== Bos taurus STAT5A Signal transducer and activator of transcription 5A ==

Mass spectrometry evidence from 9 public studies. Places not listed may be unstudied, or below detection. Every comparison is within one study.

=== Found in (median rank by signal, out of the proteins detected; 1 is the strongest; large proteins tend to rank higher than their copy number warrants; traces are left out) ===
* arcuate nucleus  #1300 of 4300 (1 study)
* milk somatic cells  #810 of 1500 (1 study)
* kidney  #1900 of 5200 (1 study)
* peripheral blood lymphocytes  #1200 of 1900 (1 study)
* MDBK cells  #1700 of 3100 (1 study)
* MDBK cells (Bos taurus with Caprine alphaherpesvirus 1)  #1700 of 3100 (1 study)
* myoblasts  #2400 of 4800 (1 study)
* granulosa cells  #2500 of 4100 (1 study)
* anterior pituitary  #2600 of 3800 (1 study)

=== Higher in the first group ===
* small extracellular vesicles isolated by ultracentrifugation from foetal bovine serum | heat inactivation after EV depletion vs no heat inactivation | 2.9-fold (n=3)
* small extracellular vesicles isolated by ultracentrifugation from foetal bovine serum | heat inactivation after EV depletion vs heat inactivation before EV depletion | 2.6-fold (n=3)